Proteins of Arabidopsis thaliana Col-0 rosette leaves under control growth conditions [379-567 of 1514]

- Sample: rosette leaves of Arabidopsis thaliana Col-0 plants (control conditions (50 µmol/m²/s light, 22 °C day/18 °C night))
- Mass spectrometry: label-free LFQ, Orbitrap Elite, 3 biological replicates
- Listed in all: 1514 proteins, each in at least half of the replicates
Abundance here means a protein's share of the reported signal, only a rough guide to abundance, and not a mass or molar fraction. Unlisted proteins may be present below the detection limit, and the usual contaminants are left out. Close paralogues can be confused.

- CORI3, Cystine lyase CORI3; 260 ppm
- GSTL2, Glutathione S-transferase L2, chloroplastic; 260 ppm
- TIF3I1, Eukaryotic translation initiation factor 3 subunit I; 260 ppm
- RPL14B, Large ribosomal subunit protein eL14y; 260 ppm
- PURA, Adenylosuccinate synthetase, chloroplastic; 260 ppm
- SGT1B, Protein SGT1 homolog B; 260 ppm
- PAE1/PAE2, Proteasome subunit alpha type-5-A; 260 ppm
- At5g28840, GDP-mannose 3,5-epimerase; 260 ppm
- ACO2, Aconitate hydratase 2, mitochondrial; 260 ppm
- FDC1, Ferredoxin C 1, chloroplastic; 260 ppm
- PAE7, Pectin acetylesterase 7; 260 ppm
- CBSX2, CBS domain-containing protein CBSX2, chloroplastic; 250 ppm
- PPD1, PsbP domain-containing protein 1, chloroplastic; 250 ppm
- BAM3, Beta-amylase 3, chloroplastic; 250 ppm
- GSH1, Glutamate--cysteine ligase, chloroplastic; 250 ppm
- ACO4, 1-aminocyclopropane-1-carboxylate oxidase 4; 250 ppm
- AT5G16660.2, unknown protein; 250 ppm
- At5g52840, Probable NADH dehydrogenase [ubiquinone] 1 alpha subcomplex subunit 5, mitochondrial; 250 ppm
- NRP1, Nodulin-related protein 1; 250 ppm
- ATX1, Copper transport protein ATX1; 250 ppm
- CYS4, Cysteine proteinase inhibitor 4; 250 ppm
- GPX2, Probable glutathione peroxidase 2; 250 ppm
- GPX1, Phospholipid hydroperoxide glutathione peroxidase 1, chloroplastic; 250 ppm
- SFGH, S-formylglutathione hydrolase; 240 ppm
- At4g24930, Thylakoid lumenal 17.9 kDa protein, chloroplastic; 240 ppm
- APA1, Aspartic proteinase A1; 240 ppm
- CLPT2, ATP-dependent Clp protease ATP-binding subunit CLPT2, chloroplastic; 240 ppm
- PAP4, Probable plastid-lipid-associated protein 4, chloroplastic; 240 ppm
- ATJ3, Chaperone protein dnaJ 3; 240 ppm
- RPL11B/RPL11A, Large ribosomal subunit protein uL5y/uL5x/uL5w; 240 ppm
- GLYR2, Glyoxylate/succinic semialdehyde reductase 2, chloroplastic; 240 ppm
- At1g21440, Phosphoenolpyruvate carboxylase family protein; 240 ppm
- GSTU19, Glutathione S-transferase U19; 240 ppm
- At4g39970, Haloacid dehalogenase-like hydrolase domain-containing protein At4g39970; 240 ppm
- At3g63540, Thylakoid lumenal 19 kDa protein, chloroplastic; 230 ppm
- FKBP16-3, Peptidyl-prolyl cis-trans isomerase FKBP16-3, chloroplastic; 230 ppm
- ACR11, ACT domain-containing protein ACR11; 230 ppm
- FKBP13, Peptidyl-prolyl cis-trans isomerase FKBP13, chloroplastic; 230 ppm
- COX6B-1, Cytochrome c oxidase subunit 6b-1; 230 ppm
- ML3, MD-2-related lipid-recognition protein 3; 230 ppm
- CSP2, Cold shock protein 2; 230 ppm, found in 2 of 3
- RGGA, RGG repeats nuclear RNA binding protein A; 230 ppm
- CYP18-3, Peptidyl-prolyl cis-trans isomerase CYP18-3; 230 ppm
- UEV1D, Ubiquitin-conjugating enzyme E2 variant 1D; 230 ppm
- PBF1, Proteasome subunit beta type-1; 230 ppm
- PAA2, Proteasome subunit alpha type-6-B; 230 ppm
- At2g32240, FUNCTIONS IN: molecular_function unknown; 230 ppm
- At1g57720, Probable elongation factor 1-gamma 2; 230 ppm
- ASP5, Aspartate aminotransferase, chloroplastic; 230 ppm
- LAP2/LAP3, Leucine aminopeptidase 2, chloroplastic; 230 ppm
- CPN10-2, 10 kDa chaperonin 2, chloroplastic; 220 ppm
- RPS17, Small ribosomal subunit protein uS17c; 220 ppm
- ISPG, 4-hydroxy-3-methylbut-2-en-1-yl diphosphate synthase (ferredoxin), chloroplastic; 220 ppm
- GSTF10, Glutathione S-transferase F10; 220 ppm
- AAE3, Oxalate--CoA ligase; 220 ppm
- ATPC, ATP synthase subunit gamma, mitochondrial; 220 ppm
- At1g14810, semialdehyde dehydrogenase family protein; 220 ppm
- MSR4, Peptide methionine sulfoxide reductase A4, chloroplastic; 220 ppm, found in 2 of 3
- HCF173, Protein HIGH CHLOROPHYLL FLUORESCENCE PHENOTYPE 173, chloroplastic; 220 ppm
- CAP1, Cyclase-associated protein 1; 220 ppm
- At3g02770, Putative 4-hydroxy-4-methyl-2-oxoglutarate aldolase 1; 220 ppm
- ASP1, Aspartate aminotransferase, mitochondrial; 220 ppm
- At2g27680, NAD(P)-linked oxidoreductase superfamily protein; 220 ppm
- LTD, Protein LHCP TRANSLOCATION DEFECT; 210 ppm
- CAD9, Probable cinnamyl alcohol dehydrogenase 9; 210 ppm
- RPL22C, Large ribosomal subunit protein eL22y; 210 ppm
- At3g11710, Lysine--tRNA ligase, cytoplasmic; 210 ppm
- At3g08740, elongation factor P (EF-P) family protein; 210 ppm
- ALAAT1, Alanine aminotransferase 1, mitochondrial; 210 ppm
- STR1, Thiosulfate/3-mercaptopyruvate sulfurtransferase 1, mitochondrial; 210 ppm
- XYL1, Alpha-xylosidase 1; 210 ppm
- LQY1, Protein disulfide-isomerase LQY1, chloroplastic; 210 ppm
- SBP2, Selenium-binding protein 2; 210 ppm
- DHAD, Dihydroxy-acid dehydratase, chloroplastic; 210 ppm
- PGM1, 2,3-bisphosphoglycerate-independent phosphoglycerate mutase 1; 210 ppm
- CLPR3, ATP-dependent Clp protease proteolytic subunit-related protein 3, chloroplastic; 210 ppm
- FKBP62, Peptidyl-prolyl cis-trans isomerase FKBP62; 210 ppm
- GSTU20, Glutathione S-transferase U20; 210 ppm
- CARA, Carbamoyl phosphate synthase small chain, chloroplastic; 210 ppm
- BTR1, Protein BTR1; 210 ppm
- GRF3, 14-3-3-like protein GF14 psi; 200 ppm
- TUBB9, Tubulin beta-9 chain; 200 ppm
- UP3, Stress-response A/B barrel domain-containing protein UP3; 200 ppm
- CLPP5, ATP-dependent Clp protease proteolytic subunit 5, chloroplastic; 200 ppm
- At5g45170, Haloacid dehalogenase-like hydrolase (HAD) superfamily protein; 200 ppm
- AT5G42070.1, unknown protein; 200 ppm
- At2g25970, KH domain-containing protein; 200 ppm
- LHCB1.3, Chlorophyll a-b binding protein 1, chloroplastic; 200 ppm
- PDX13, Pyridoxal 5'-phosphate synthase subunit PDX1.3; 200 ppm
- DSP4, Phosphoglucan phosphatase DSP4, chloroplastic; 200 ppm
- RPL29, Large ribosomal subunit protein uL29c; 200 ppm
- At4g32260, ATPase, F0 complex, subunit B/B, bacterial/chloroplast; 200 ppm
- JAL5, Jacalin-related lectin 5; 200 ppm
- RPS4B/RPS4A/RPS4D, Small ribosomal subunit protein eS4y; 200 ppm
- At1g42960, expressed protein localized to the inner membrane of the chloroplast.; 190 ppm
- MLP423, MLP-like protein 423; 190 ppm
- AT3G52500.1, Eukaryotic aspartyl protease family protein; 190 ppm
- RANBP1A, Ran-binding protein 1 homolog a; 190 ppm
- HSBP, Heat shock factor-binding protein; 190 ppm
- AT5G64130, cAMP-regulated phosphoprotein 19-related protein; 190 ppm
- ndhS, NAD(P)H-quinone oxidoreductase subunit S, chloroplastic; 190 ppm
- NRS/ER, Bifunctional dTDP-4-dehydrorhamnose 3,5-epimerase/dTDP-4-dehydrorhamnose reductase; 190 ppm
- SHM3, Serine hydroxymethyltransferase 3, chloroplastic; 190 ppm
- At1g66430, Probable fructokinase-6, chloroplastic; 190 ppm
- At3g54400, Eukaryotic aspartyl protease family protein; 190 ppm
- GRF9, 14-3-3-like protein GF14 mu; 190 ppm
- NTRC, NADPH-dependent thioredoxin reductase 3; 190 ppm
- GRXS14, Monothiol glutaredoxin-S14, chloroplastic; 190 ppm
- At4g10300, RmlC-like cupins superfamily protein; 180 ppm
- PPD6, PsbP domain-containing protein 6, chloroplastic; 180 ppm
- HOP2, Hsp70-Hsp90 organizing protein 2; 180 ppm
- GDPDL1, Glycerophosphodiester phosphodiesterase GDPDL1; 180 ppm
- RPS27A/RPS27B, Small ribosomal subunit protein eS27z; 180 ppm
- At3g62530, ARM repeat superfamily protein; 180 ppm
- GRF2, 14-3-3-like protein GF14 omega; 180 ppm
- RPL7C, Large ribosomal subunit protein uL30x; 180 ppm
- RANBP1B, Ran-binding protein 1 homolog b; 180 ppm
- HINT1, Adenylylsulfatase HINT1; 180 ppm
- AT4G09040, RNA-binding (RRM/RBD/RNP motifs) family protein; 180 ppm
- PAP3, Probable plastid-lipid-associated protein 3, chloroplastic; 180 ppm
- GSA1, Glutamate-1-semialdehyde 2,1-aminomutase 1, chloroplastic; 180 ppm
- FKBP15-2, Peptidyl-prolyl cis-trans isomerase FKBP15-2; 180 ppm
- AT1G01800, NAD(P)-binding Rossmann-fold superfamily protein; 180 ppm
- CLPR1, ATP-dependent Clp protease proteolytic subunit-related protein 1, chloroplastic; 180 ppm
- At5g42765, INVOLVED IN: biological_process unknown; 180 ppm
- RPSaA, Small ribosomal subunit protein uS2z; 170 ppm
- At1g62780, unknown protein; 170 ppm
- GRXC4, Glutaredoxin-C4; 170 ppm
- EIF2B, Eukaryotic translation initiation factor 2 subunit beta; 170 ppm
- RPS12A, Small ribosomal subunit protein eS12z; 170 ppm
- APS2, ATP sulfurylase 2; 170 ppm
- AGT1, Serine--glyoxylate aminotransferase; 170 ppm
- At3g55410, 2-oxoglutarate dehydrogenase, E1 component; 170 ppm
- MDAR2, Monodehydroascorbate reductase 2; 170 ppm
- CCOAOMT1, Caffeoyl-CoA O-methyltransferase 1; 170 ppm
- MAM1, Methylthioalkylmalate synthase 1, chloroplastic; 170 ppm
- PSAT1, Phosphoserine aminotransferase 1, chloroplastic; 160 ppm
- PAP13, Probable plastid-lipid-associated protein 13, chloroplastic; 160 ppm
- PDIL1-2, Protein disulfide isomerase-like 1-2; 160 ppm
- SDH5, Succinate dehydrogenase subunit 5, mitochondrial; 160 ppm
- ASN2, Asparagine synthetase [glutamine-hydrolyzing] 2; 160 ppm
- At1g60710, Probable aldo-keto reductase 4; 160 ppm
- DAPF, Diaminopimelate epimerase, chloroplastic; 160 ppm
- ACO1, Aconitate hydratase 1; 160 ppm
- FFC, Signal recognition particle subunit SRP54, chloroplastic; 160 ppm
- At5g16400, Thioredoxin F2, chloroplastic; 160 ppm
- ALDH2C4, Aldehyde dehydrogenase family 2 member C4; 160 ppm
- MOD1, Enoyl-[acyl-carrier-protein] reductase [NADH], chloroplastic; 150 ppm
- RPS10, Small ribosomal subunit protein uS10c; 150 ppm
- RCCR, Red chlorophyll catabolite reductase, chloroplastic; 150 ppm
- DDI1, Protein DNA-DAMAGE INDUCIBLE 1; 150 ppm
- PPD3, PsbP domain-containing protein 3, chloroplastic; 150 ppm
- AAC1, ADP,ATP carrier protein 1, mitochondrial; 150 ppm
- DXR, 1-deoxy-D-xylulose 5-phosphate reductoisomerase, chloroplastic; 150 ppm
- SBT4.1, Subtilisin-like protease SBT4.1; 150 ppm
- NEET, CDGSH iron-sulfur domain-containing protein NEET; 150 ppm
- CHL, Chloroplastic lipocalin; 150 ppm
- RPS7C, Small ribosomal subunit protein eS7x; 150 ppm
- At1g77060, Carboxyvinyl-carboxyphosphonate phosphorylmutase, chloroplastic; 150 ppm
- PPD4, PsbP domain-containing protein 4, chloroplastic; 150 ppm
- PGMP, Phosphoglucomutase, chloroplastic; 150 ppm
- ADF2, Actin-depolymerizing factor 2; 150 ppm
- TUBB7, Tubulin beta-7 chain; 150 ppm
- FBA3, Fructose-bisphosphate aldolase 3, chloroplastic; 150 ppm
- At1g73110, P-loop containing nucleoside triphosphate hydrolases superfamily protein; 150 ppm
- PGM2, Probable 2,3-bisphosphoglycerate-independent phosphoglycerate mutase 2; 150 ppm
- SKP1A, SKP1-like protein 1A; 150 ppm
- OOP, Organellar oligopeptidase A, chloroplastic/mitochondrial; 140 ppm
- At5g13450, ATP synthase subunit O, mitochondrial; 140 ppm
- CPN60, Chaperonin CPN60, mitochondrial; 140 ppm
- BFRUCT4, Acid beta-fructofuranosidase 4, vacuolar; 140 ppm
- SBT1.7, Subtilisin-like protease SBT1.7; 140 ppm
- GAMMACA2, Gamma carbonic anhydrase 2, mitochondrial; 140 ppm
- FAP1, Fatty-acid-binding protein 1; 140 ppm
- WIN1, Acetylornithine aminotransferase, chloroplastic/mitochondrial; 140 ppm
- EIF(ISO)4G1, Eukaryotic translation initiation factor isoform 4G-1; 140 ppm
- GDI2, Guanosine nucleotide diphosphate dissociation inhibitor 2; 140 ppm
- ACT7, Actin-7; 140 ppm
- RPT1A, 26S proteasome regulatory subunit 7 homolog A; 140 ppm
- PNSB1, Photosynthetic NDH subunit of subcomplex B 1, chloroplastic; 140 ppm
- At1g71500, Rieske (2Fe-2S) domain-containing protein; 140 ppm
- FTSZ1, Cell division protein FtsZ homolog 1, chloroplastic; 140 ppm
- MES2, Methylesterase 2; 140 ppm
- CCT7, T-complex protein 1 subunit eta; 140 ppm
- At3g58610, Ketol-acid reductoisomerase, chloroplastic; 140 ppm
- GLDP2, Glycine dehydrogenase (decarboxylating) 2, mitochondrial; 140 ppm
- CP31B, RNA-binding protein CP31B, chloroplastic; 140 ppm
- CCaP1, Cytosolic calcium-binding protein 1; 130 ppm
- AT2G30200.1, catalytics; 130 ppm